## Proteins in a lysosome-enriched fraction of postmortem human appendix from individuals without Parkinson's disease [1-268 of 2148]

Postmortem vermiform appendix from people without Lewy pathology in the brain was homogenized. A lysosome-enriched pellet was then isolated with a commercial spin-column kit. These samples served as controls in a study asking whether the autophagy–lysosomal pathway is disrupted in the appendix in Parkinson's disease, a gut tissue rich in lymphoid follicles where aggregated α-synuclein has been reported.

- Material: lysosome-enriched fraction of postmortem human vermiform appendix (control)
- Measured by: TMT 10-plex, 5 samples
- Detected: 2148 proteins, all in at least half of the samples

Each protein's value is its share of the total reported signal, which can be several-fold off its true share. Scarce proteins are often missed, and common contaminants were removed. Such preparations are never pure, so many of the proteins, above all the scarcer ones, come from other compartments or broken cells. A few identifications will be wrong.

- ALB (Albumin)	40000 ppm, known location: secreted
- AHNAK (neuroblast differentiation-associated protein AHNAK isoform X1)	26000 ppm
- FLNA (Filamin-A)	22000 ppm, known location: cytoplasm and cell cortex
- VCL (Vinculin)	17000 ppm, known location: cell membrane and cell junction
- ANXA2 (Annexin A2)	13000 ppm, known location: secreted and extracellular space
- COL1A1 (Collagen alpha-1(I) chain)	13000 ppm, known location: secreted and extracellular space
- ANXA5 (Annexin A5)	11000 ppm
- MYH9 (Myosin-9)	10000 ppm, known location: cytoplasm and cytoskeleton
- TAGLN (Transgelin)	10000 ppm, known location: cytoplasm
- RRBP1 (Ribosome-binding protein 1)	8300 ppm, known location: endoplasmic reticulum
- HSPA5 (Endoplasmic reticulum chaperone BiP)	7600 ppm, known location: endoplasmic reticulum and melanosome
- CLTC (Clathrin heavy chain 1)	7500 ppm, known location: cytoplasmic vesicle membrane and membrane
- EEF1A1 (Elongation factor 1-alpha 1)	7300 ppm, known location: cytoplasm and nucleus
- MYH11 (Myosin-11)	7300 ppm, known location: melanosome
- HSP90B1 (Endoplasmin)	7100 ppm, known location: endoplasmic reticulum and sarcoplasmic reticulum lumen
- CALR (Calreticulin)	7100 ppm, known location: endoplasmic reticulum and cytoplasm
- VIM (Vimentin)	6900 ppm, known location: cytoplasm and cytoskeleton
- ACTA2 (Actin, aortic smooth muscle)	6400 ppm, known location: cytoplasm and cytoskeleton
- TLN1 (Talin-1)	6400 ppm, known location: cell projection and ruffle membrane
- ANXA4 (Annexin A4)	6200 ppm, known location: zymogen granule membrane
- YWHAZ (14-3-3 protein zeta/delta isoform X1)	5500 ppm
- AOC3 (Amine oxidase [copper-containing] 3)	5500 ppm, known location: cell membrane
- ANXA1 (Annexin A1)	5200 ppm, known location: nucleus and cytoplasm
- P4HB (Protein disulfide-isomerase)	5100 ppm, known location: endoplasmic reticulum and melanosome
- C3 (Complement C3)	5100 ppm, known location: secreted and cell surface
- LGALS1 (Galectin-1)	4900 ppm, known location: secreted and extracellular space
- APOA1 (Apolipoprotein A-I)	4900 ppm, known location: secreted
- PDIA3 (Protein disulfide-isomerase A3)	4500 ppm, known location: endoplasmic reticulum and melanosome
- BASP1 (Brain acid soluble protein 1)	4500 ppm, known location: cell membrane and cell projection
- PTPRC (Receptor-type tyrosine-protein phosphatase C)	4500 ppm, known location: cell membrane and membrane raft
- EEF2 (Elongation factor 2)	4400 ppm, known location: cytoplasm and nucleus
- CANX (calnexin isoform e precursor)	4400 ppm
- MVP (Major vault protein)	4400 ppm, known location: cytoplasm and nucleus
- HSPA8 (Heat shock cognate 71 kDa protein)	4200 ppm, known location: cytoplasm and melanosome
- DYNC1H1 (Cytoplasmic dynein 1 heavy chain 1)	4200 ppm, known location: cytoplasm and cytoskeleton
- S100A9 (Protein S100-A9)	4200 ppm, known location: secreted and cytoplasm
- PPIB (Peptidyl-prolyl cis-trans isomerase B)	4200 ppm, known location: virion and endoplasmic reticulum
- FGG (Fibrinogen gamma chain)	4200 ppm, known location: secreted
- CFL1 (Cofilin-1)	4100 ppm, known location: nucleus and cytoplasm
- FCGBP (IgGFc-binding protein)	4000 ppm, known location: secreted
- ACTG1 (Actin, cytoplasmic 2)	3900 ppm, known location: cytoplasm and cytoskeleton
- RPL3 (Large ribosomal subunit protein uL3)	3800 ppm, known location: nucleus and nucleolus
- ITGB1 (Integrin beta-1)	3700 ppm, known location: cell membrane and cell projection
- VCP (Transitional endoplasmic reticulum ATPase)	3600 ppm, known location: cytoplasm and cytosol
- FGA (Fibrinogen alpha chain)	3300 ppm, known location: secreted
- EZR (Ezrin)	3200 ppm, known location: apical cell membrane and cell projection
- ATP5F1A (ATP synthase F(1) complex subunit alpha, mitochondrial)	3100 ppm, known location: mitochondrion and cell membrane
- ENO1 (Alpha-enolase)	3100 ppm, known location: cytoplasm and cell membrane
- NCL (Nucleolin)	3000 ppm, known location: nucleus and nucleolus
- BCAP31 (B-cell receptor-associated protein 31)	3000 ppm, known location: endoplasmic reticulum
- S100A6 (Protein S100-A6)	3000 ppm, known location: nucleus and cytoplasm
- HSP90AA1 (Heat shock protein HSP 90-alpha)	3000 ppm, known location: nucleus and cytoplasm
- COL1A2 (Collagen alpha-2(I) chain)	3000 ppm, known location: secreted and extracellular space
- APOB (Apolipoprotein B-100)	2900 ppm, known location: cytoplasm and secreted
- RPL6 (Large ribosomal subunit protein eL6)	2900 ppm, known location: cytoplasm and cytosol
- NCAM1 (Neural cell adhesion molecule 1)	2900 ppm, known location: cell membrane and secreted
- AKAP12 (A-kinase anchor protein 12)	2900 ppm, known location: cytoplasm and cell cortex
- HBA1 (Hemoglobin subunit alpha)	2900 ppm
- CAV1 (Caveolin-1)	2900 ppm, known location: Golgi and cell membrane
- PRDX1 (Peroxiredoxin-1)	2800 ppm, known location: cytoplasm and melanosome
- RAC1 (Ras-related C3 botulinum toxin substrate 1)	2800 ppm, known location: cell membrane and melanosome
- HBB (Hemoglobin subunit beta)	2800 ppm
- SPTBN1 (Spectrin beta chain, non-erythrocytic 1)	2800 ppm, known location: cytoplasm and cytoskeleton
- ALDH1A1 (Aldehyde dehydrogenase 1A1)	2800 ppm, known location: cytoplasm and cytosol
- TMSB4X (Thymosin beta-4)	2800 ppm, known location: cytoplasm and cytoskeleton
- TPI1 (Triosephosphate isomerase)	2800 ppm, known location: cytoplasm
- LTF (Lactotransferrin)	2700 ppm, known location: secreted and cytoplasmic granule
- DCN (Decorin)	2600 ppm, known location: secreted and extracellular space
- FGB (Fibrinogen beta chain)	2600 ppm, known location: secreted
- CORO1A (Coronin-1A)	2600 ppm, known location: cytoplasm and cytoskeleton
- CALM1 (calmodulin-1 isoform 1)	2500 ppm
- PLEC (plectin isoform X12)	2500 ppm
- FBN1 (Fibrillin-1)	2400 ppm, known location: secreted and extracellular space
- PRDX2 (Peroxiredoxin-2)	2400 ppm, known location: cytoplasm
- CAVIN1 (Caveolae-associated protein 1)	2400 ppm, known location: membrane and caveola
- SLMAP (Sarcolemmal membrane-associated protein)	2300 ppm, known location: cell membrane and sarcolemma
- ATP1A1 (Sodium/potassium-transporting ATPase subunit alpha-1)	2300 ppm, known location: cell membrane and basolateral cell membrane
- ATP2B4 (plasma membrane calcium-transporting ATPase 4 isoform 4c)	2300 ppm
- S100A8 (Protein S100-A8)	2300 ppm, known location: secreted and cytoplasm
- TF (serotransferrin isoform 2)	2300 ppm
- GLUD1 (Glutamate dehydrogenase 1, mitochondrial)	2200 ppm, known location: mitochondrion and endoplasmic reticulum
- HSP90AB1 (heat shock protein HSP 90-beta isoform c)	2200 ppm
- A2M (Alpha-2-macroglobulin)	2200 ppm, known location: secreted
- IGLL5 (Immunoglobulin lambda-like polypeptide 5)	2200 ppm, known location: secreted
- PDCD6IP (Programmed cell death 6-interacting protein)	2100 ppm, known location: cytoplasm and cytosol
- RPN1 (Dolichyl-diphosphooligosaccharide--protein glycosyltransferase subunit 1)	2100 ppm, known location: endoplasmic reticulum and melanosome
- MYL6 (Myosin light polypeptide 6)	2000 ppm
- RPL5 (Large ribosomal subunit protein uL18)	2000 ppm, known location: cytoplasm and nucleus
- CLCA1 (Calcium-activated chloride channel regulator 1)	2000 ppm, known location: secreted and extracellular space
- CD163 (Scavenger receptor cysteine-rich type 1 protein M130)	2000 ppm, known location: secreted and cell membrane
- CAP1 (Adenylyl cyclase-associated protein 1)	2000 ppm, known location: cell membrane
- COL14A1 (Collagen alpha-1(XIV) chain)	2000 ppm, known location: secreted and extracellular space
- HSPB1 (Heat shock protein beta-1)	2000 ppm, known location: cytoplasm and nucleus
- MYOF (Myoferlin)	2000 ppm, known location: cell membrane and nucleus
- WDR1 (WD repeat-containing protein 1)	2000 ppm, known location: cytoplasm and cytoskeleton
- NIBAN1 (Protein Niban 1)	1900 ppm, known location: cytoplasm and membrane
- CP (ceruloplasmin isoform X6)	1900 ppm
- RPS27A (Ubiquitin-ribosomal protein eS31 fusion protein)	1900 ppm, known location: cytoplasm and nucleus
- EPB41L2 (band 4.1-like protein 2 isoform f)	1900 ppm
- SERPINA1 (Alpha-1-antitrypsin)	1900 ppm, known location: secreted and endoplasmic reticulum
- PRKCSH (glucosidase 2 subunit beta isoform X1)	1900 ppm
- ADH1B (All-trans-retinol dehydrogenase [NAD(+)] ADH1B)	1900 ppm, known location: cytoplasm
- LRP1 (Prolow-density lipoprotein receptor-related protein 1)	1800 ppm, known location: cell membrane and membrane
- RPS9 (Small ribosomal subunit protein uS4)	1800 ppm, known location: cytoplasm and nucleus
- STIP1 (Stress-induced-phosphoprotein 1)	1800 ppm, known location: cytoplasm and nucleus
- ATP1B1 (Sodium/potassium-transporting ATPase subunit beta-1)	1800 ppm, known location: cell membrane and apical cell membrane
- ACTN4 (Alpha-actinin-4)	1800 ppm, known location: nucleus and cytoplasm
- ALDOA (Fructose-bisphosphate aldolase A)	1800 ppm, known location: cytoplasm and myofibril
- STOM (Stomatin)	1800 ppm, known location: cell membrane and cytoplasm
- ITGB2 (Integrin beta-2)	1800 ppm, known location: cell membrane and membrane raft
- IMMT (MICOS complex subunit MIC60)	1700 ppm, known location: mitochondrion
- ANXA7 (annexin A7 isoform 4)	1700 ppm
- ANXA11 (Annexin A11)	1700 ppm, known location: cytoplasm and melanosome
- IQGAP1 (Ras GTPase-activating-like protein IQGAP1)	1700 ppm, known location: cell membrane and nucleus
- FHL1 (Four and a half LIM domains protein 1)	1700 ppm, known location: cytoplasm and nucleus
- EHD2 (EH domain-containing protein 2)	1700 ppm, known location: cell membrane and membrane
- TMED10 (Transmembrane emp24 domain-containing protein 10)	1700 ppm, known location: endoplasmic reticulum and Golgi
- PGAM1 (Phosphoglycerate mutase 1)	1600 ppm
- YWHAE (14-3-3 protein epsilon)	1600 ppm, known location: nucleus and cytoplasm
- S100A11 (Protein S100-A11)	1600 ppm, known location: cytoplasm and nucleus
- HP (Haptoglobin)	1600 ppm, known location: secreted
- ANXA3 (Annexin A3)	1600 ppm
- DES (desmin isoform 6)	1600 ppm
- HLA-B (HLA class I histocompatibility antigen, B alpha chain)	1600 ppm, known location: cell membrane and endoplasmic reticulum
- PSME1 (Proteasome activator complex subunit 1)	1600 ppm
- WARS1 (Tryptophan--tRNA ligase, cytoplasmic)	1600 ppm, known location: cytoplasm
- GPI (glucose-6-phosphate isomerase isoform 4)	1500 ppm
- SOD2 (Superoxide dismutase [Mn], mitochondrial)	1500 ppm, known location: mitochondrion
- HSPD1 (60 kDa heat shock protein, mitochondrial)	1500 ppm, known location: mitochondrion
- PIGR (Polymeric immunoglobulin receptor)	1500 ppm, known location: cell membrane and secreted
- FERMT2 (Fermitin family homolog 2)	1500 ppm, known location: cytoplasm and cell cortex
- CD9 (CD9 antigen)	1500 ppm, known location: cell membrane and membrane
- RPS3 (Small ribosomal subunit protein uS3)	1500 ppm, known location: cytoplasm and nucleus
- GAPDH (Glyceraldehyde-3-phosphate dehydrogenase)	1500 ppm, known location: cytoplasm and cytosol
- PGK1 (Phosphoglycerate kinase 1)	1500 ppm, known location: cytoplasm and cytosol
- PLIN4 (Perilipin-4)	1500 ppm, known location: cell membrane and cytoplasm
- HNRNPA2B1 (Heterogeneous nuclear ribonucleoproteins A2/B1)	1400 ppm, known location: nucleus and nucleoplasm
- LGALS3 (galectin-3 isoform 3)	1400 ppm
- FN1 (Fibronectin)	1400 ppm, known location: secreted and extracellular space
- RPS3A (Small ribosomal subunit protein eS1)	1400 ppm, known location: cytoplasm and nucleus
- CKAP4 (Cytoskeleton-associated protein 4)	1400 ppm, known location: endoplasmic reticulum and cell membrane
- GNAI2 (Guanine nucleotide-binding protein G(i) subunit alpha-2)	1400 ppm, known location: cytoplasm and cytoskeleton
- FLNC (Filamin-C)	1400 ppm, known location: cytoplasm and membrane
- LDHA (L-lactate dehydrogenase A chain)	1400 ppm, known location: cytoplasm
- CRYAB (Alpha-crystallin B chain)	1400 ppm, known location: cytoplasm and nucleus
- MAP4 (microtubule-associated protein 4 isoform X29)	1400 ppm
- ACTN1 (Alpha-actinin-1)	1300 ppm, known location: cytoplasm and cytoskeleton
- HSPA9 (Stress-70 protein, mitochondrial)	1300 ppm, known location: mitochondrion and nucleus
- MARCKS (Myristoylated alanine-rich C-kinase substrate)	1300 ppm, known location: cell membrane and cytoplasm
- CD44 (CD44 antigen)	1300 ppm, known location: cell membrane and cell projection
- RAB11B (Ras-related protein Rab-11B)	1300 ppm, known location: recycling endosome membrane and cytoplasmic vesicle
- PSAP (Prosaposin)	1300 ppm, known location: lysosome and secreted
- KIF5B (Kinesin-1 heavy chain)	1300 ppm, known location: cytoplasm and cytoskeleton
- CNP (2',3'-cyclic-nucleotide 3'-phosphodiesterase)	1300 ppm, known location: membrane and melanosome
- HNRNPK (Heterogeneous nuclear ribonucleoprotein K)	1300 ppm, known location: cytoplasm and nucleus
- VDAC1 (Non-selective voltage-gated ion channel VDAC1)	1200 ppm, known location: mitochondrion and cell membrane
- LCP1 (Plastin-2)	1200 ppm, known location: cytoplasm and cytoskeleton
- AP2M1 (AP-2 complex subunit mu)	1200 ppm, known location: cell membrane and membrane
- ITGAV (Integrin alpha-V)	1200 ppm, known location: cell membrane and cell junction
- H2AC12 (Histone H2A type 1-H)	1200 ppm, known location: nucleus and chromosome
- RPL7 (Large ribosomal subunit protein uL30)	1200 ppm, known location: cytoplasm
- ITGA1 (Integrin alpha-1)	1200 ppm, known location: membrane
- CAPZB (F-actin-capping protein subunit beta)	1200 ppm, known location: cytoplasm and cytoskeleton
- FOLR2 (Folate receptor beta)	1200 ppm, known location: cell membrane and secreted
- CSRP1 (Cysteine and glycine-rich protein 1)	1200 ppm, known location: nucleus
- DPYSL3 (Dihydropyrimidinase-related protein 3)	1200 ppm, known location: cytoplasm and cell projection
- LUM (Lumican)	1200 ppm, known location: secreted and extracellular space
- RACK1 (Small ribosomal subunit protein RACK1)	1200 ppm, known location: cell membrane and cytoplasm
- RPS6 (Small ribosomal subunit protein eS6)	1200 ppm, known location: cytoplasm and nucleus
- APOA2 (Apolipoprotein A-II)	1200 ppm, known location: secreted
- CFH (Complement factor H)	1200 ppm, known location: secreted
- HSPA1B (heat shock 70 kDa protein 1B)	1200 ppm
- CLTA (clathrin light chain A isoform X3)	1200 ppm
- HYOU1 (Hypoxia up-regulated protein 1)	1200 ppm, known location: endoplasmic reticulum
- MDH1 (Malate dehydrogenase, cytoplasmic)	1200 ppm, known location: cytoplasm and cytosol
- EIF3A (Eukaryotic translation initiation factor 3 subunit A)	1200 ppm, known location: cytoplasm
- SPTA1 (Spectrin alpha chain, erythrocytic 1)	1200 ppm, known location: cytoplasm and cytoskeleton
- RPL4 (Large ribosomal subunit protein uL4)	1100 ppm, known location: cytoplasm
- TXNDC5 (Thioredoxin domain-containing protein 5)	1100 ppm, known location: endoplasmic reticulum
- MRC1 (Macrophage mannose receptor 1)	1100 ppm, known location: endosome membrane and cell membrane
- CCT5 (T-complex protein 1 subunit epsilon isoform c)	1100 ppm
- EEF1G (Elongation factor 1-gamma)	1100 ppm
- UBA1 (ubiquitin-like modifier-activating enzyme 1 isoform X4)	1100 ppm
- SOD1 (Superoxide dismutase [Cu-Zn])	1100 ppm, known location: cytoplasm and nucleus
- PGD (6-phosphogluconate dehydrogenase, decarboxylating)	1100 ppm, known location: cytoplasm
- FLOT1 (Flotillin-1)	1100 ppm, known location: cell membrane and endosome
- ENTPD1 (ectonucleoside triphosphate diphosphohydrolase 1 isoform X5)	1100 ppm
- PTGFRN (prostaglandin F2 receptor negative regulator isoform X1)	1100 ppm
- RPL23A (Large ribosomal subunit protein uL23)	1100 ppm, known location: cytoplasm and nucleus
- GNB1 (Guanine nucleotide-binding protein G(I)/G(S)/G(T) subunit beta-1)	1100 ppm
- GAP43 (Neuromodulin)	1100 ppm, known location: cell membrane and cell projection
- PFN1 (Profilin-1)	1100 ppm, known location: cytoplasm and cytoskeleton
- GDI2 (rab GDP dissociation inhibitor beta isoform X1)	1100 ppm
- HLA-DRA (HLA class II histocompatibility antigen, DR alpha chain)	1100 ppm, known location: cell membrane and endoplasmic reticulum
- CAPN2 (Calpain-2 catalytic subunit)	1100 ppm, known location: cytoplasm and cell membrane
- CAPN1 (Calpain-1 catalytic subunit)	1100 ppm, known location: cytoplasm and cell membrane
- PRDX6 (Peroxiredoxin-6)	1000 ppm, known location: cytoplasm and lysosome
- AHSG (alpha-2-HS-glycoprotein isoform 4 preproprotein)	1000 ppm
- MUC2 (Mucin-2)	1000 ppm, known location: secreted
- KRT8 (Keratin, type II cytoskeletal 8)	1000 ppm, known location: cytoplasm and nucleus
- PYGB (Glycogen phosphorylase, brain form)	1000 ppm
- APOE (Apolipoprotein E)	1000 ppm, known location: secreted and extracellular space
- MCAM (cell surface glycoprotein MUC18 isoform X2)	1000 ppm
- RPL13 (Large ribosomal subunit protein eL13)	1000 ppm, known location: cytoplasm
- FTL (Ferritin light chain)	1000 ppm, known location: cytoplasmic vesicle and autophagosome
- PDIA6 (Protein disulfide-isomerase A6)	1000 ppm, known location: endoplasmic reticulum and cell membrane
- EEA1 (early endosome antigen 1 isoform X3)	1000 ppm
- CKB (Creatine kinase B-type)	1000 ppm, known location: cytoplasm and cytosol
- RAB10 (Ras-related protein Rab-10)	1000 ppm, known location: cytoplasmic vesicle membrane and Golgi
- CDC42 (Cell division control protein 42 homolog)	1000 ppm, known location: cell membrane and cytoplasm
- LDHB (L-lactate dehydrogenase B chain)	990 ppm, known location: cytoplasm and mitochondrion
- ANPEP (Aminopeptidase N)	990 ppm, known location: cell membrane
- MYO1C (Unconventional myosin-Ic)	980 ppm, known location: cytoplasm and nucleus
- KRT18 (Keratin, type I cytoskeletal 18)	970 ppm, known location: nucleus and cytoplasm
- RRAS (Ras-related protein R-Ras)	960 ppm, known location: cell membrane
- PPIA (Peptidyl-prolyl cis-trans isomerase A)	960 ppm, known location: cytoplasm and secreted
- AQP1 (Aquaporin-1)	960 ppm, known location: cell membrane
- LMAN1 (Protein ERGIC-53)	950 ppm, known location: endoplasmic reticulum and Golgi
- APOA4 (Apolipoprotein A-IV)	940 ppm, known location: secreted
- L1CAM (Neural cell adhesion molecule L1)	940 ppm, known location: cell membrane and cell projection
- TGM2 (Protein-glutamine gamma-glutamyltransferase 2)	940 ppm, known location: cytoplasm and cytosol
- ARPC2 (Actin-related protein 2/3 complex subunit 2)	930 ppm, known location: cytoplasm and cytoskeleton
- EPCAM (Epithelial cell adhesion molecule)	930 ppm, known location: lateral cell membrane and cell junction
- PARK7 (Parkinson disease protein 7)	920 ppm, known location: cell membrane and cytoplasm
- ACTR3 (Actin-related protein 3)	920 ppm, known location: cytoplasm and cytoskeleton
- EIF5A (Eukaryotic translation initiation factor 5A-1)	920 ppm, known location: cytoplasm and nucleus
- DEFA3 (Neutrophil defensin 3)	910 ppm, known location: secreted
- ACTR2 (Actin-related protein 2)	910 ppm, known location: cytoplasm and cytoskeleton
- ADH5 (Alcohol dehydrogenase class-3)	900 ppm, known location: cytoplasm
- CALD1 (caldesmon isoform X1)	900 ppm
- TUFM (Elongation factor Tu, mitochondrial)	900 ppm, known location: mitochondrion
- RPL11 (Large ribosomal subunit protein uL5)	900 ppm, known location: nucleus and nucleolus
- APOC1 (Apolipoprotein C-I)	900 ppm, known location: secreted
- NT5E (5'-nucleotidase)	890 ppm, known location: cell membrane
- HNRNPU (Heterogeneous nuclear ribonucleoprotein U)	890 ppm, known location: nucleus and chromosome
- CYBB (NADPH oxidase 2)	890 ppm, known location: cell membrane
- TKT (Transketolase)	880 ppm
- SPTB (Spectrin beta chain, erythrocytic)	870 ppm, known location: cytoplasm and cytoskeleton
- ARPC4 (Actin-related protein 2/3 complex subunit 4)	870 ppm, known location: cytoplasm and cytoskeleton
- RALA (Ras-related protein Ral-A)	860 ppm, known location: cell membrane and cleavage furrow
- S100A12 (Protein S100-A12)	860 ppm, known location: secreted and cytoplasm
- PECAM1 (Platelet endothelial cell adhesion molecule)	860 ppm, known location: cell membrane and membrane raft
- SLC4A1 (band 3 anion transport protein isoform X1)	860 ppm
- SPCS2 (Signal peptidase complex subunit 2)	850 ppm, known location: endoplasmic reticulum
- CCT3 (T-complex protein 1 subunit gamma)	850 ppm, known location: cytoplasm
- ARHGDIB (Rho GDP-dissociation inhibitor 2)	850 ppm, known location: cytoplasm and cytosol
- F13A1 (Coagulation factor XIII A chain)	850 ppm, known location: cytoplasm and secreted
- CLU (Clusterin)	840 ppm, known location: secreted and cytoplasm
- RPL35A (Large ribosomal subunit protein eL33)	840 ppm, known location: cytoplasm
- CYB5R3 (NADH-cytochrome b5 reductase 3)	840 ppm, known location: endoplasmic reticulum and mitochondrion
- MPO (Myeloperoxidase)	840 ppm, known location: lysosome
- H4C1 (Histone H4)	840 ppm, known location: nucleus and chromosome
- CCT8 (T-complex protein 1 subunit theta isoform 3)	830 ppm
- MYLK (Myosin light chain kinase, smooth muscle)	830 ppm, known location: cytoplasm and cell projection
- COL6A1 (Collagen alpha-1(VI) chain)	830 ppm, known location: secreted and extracellular space
- HMGB1 (High mobility group protein B1)	830 ppm, known location: nucleus and chromosome
- RPL24 (Large ribosomal subunit protein eL24)	800 ppm, known location: cytoplasm
- DPP4 (Dipeptidyl peptidase 4)	800 ppm, known location: secreted and cell membrane
- S100A10 (Protein S100-A10)	800 ppm
- C4BPA (C4b-binding protein alpha chain)	800 ppm, known location: secreted
- HADHA (Trifunctional enzyme subunit alpha, mitochondrial)	790 ppm, known location: mitochondrion
- DLST (Dihydrolipoyllysine-residue succinyltransferase component of 2-oxoglutarate dehydrogenase complex, mitochondrial)	790 ppm, known location: mitochondrion and nucleus
- RAB14 (Ras-related protein Rab-14)	780 ppm, known location: recycling endosome and early endosome membrane
- PCYOX1 (Prenylcysteine oxidase 1)	770 ppm, known location: lysosome
- IDH2 (Isocitrate dehydrogenase [NADP], mitochondrial)	770 ppm, known location: mitochondrion
- RAB35 (Ras-related protein Rab-35)	760 ppm, known location: cell membrane and membrane
- IDH1 (Isocitrate dehydrogenase [NADP] cytoplasmic)	760 ppm, known location: cytoplasm and cytosol
- VDAC2 (voltage-dependent anion-selective channel protein 2 isoform 3)	760 ppm

The top of the list is dominated by cytoskeletal and membrane-associated proteins (AHNAK, filamin A, vinculin, annexins) and endoplasmic reticulum chaperones (BiP, endoplasmin, calreticulin), not classic lysosomal markers, so this is a crude membrane-enriched fraction, not a pure lysosome preparation. Plasma proteins such as albumin, fibrinogen, complement C3 and apolipoprotein A-I reflect blood in the tissue. Smooth-muscle proteins (myosin-11, smooth-muscle actin, transgelin) and leukocyte markers (PTPRC, S100A9) come from the appendix wall and its lymphoid tissue. Values are each protein's share of the summed intensity in the sample, not absolute amounts.